GM3 42:2;O2

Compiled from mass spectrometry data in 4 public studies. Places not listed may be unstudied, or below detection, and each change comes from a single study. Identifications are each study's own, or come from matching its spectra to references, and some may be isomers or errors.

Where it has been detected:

A375 cells (Homo sapiens) | 1 study
aortic valve (Homo sapiens) | 1 study
ear skin (Mus musculus) | 1 study
adipose tissue (Mus musculus) | 1 study

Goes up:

calcific vs mildly diseased section, in tricuspid aortic valve tissue from female patients with fibro-calcific aortic valve disease: 1.9x (n=6)
calcific vs mildly diseased section, in tricuspid aortic valve tissue from male patients with fibro-calcific aortic valve disease: 1.9x (n=8)

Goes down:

ranolazine vs no ranolazine, in vemurafenib-resistant cells, in human A375 melanoma cells: 21x (n=4)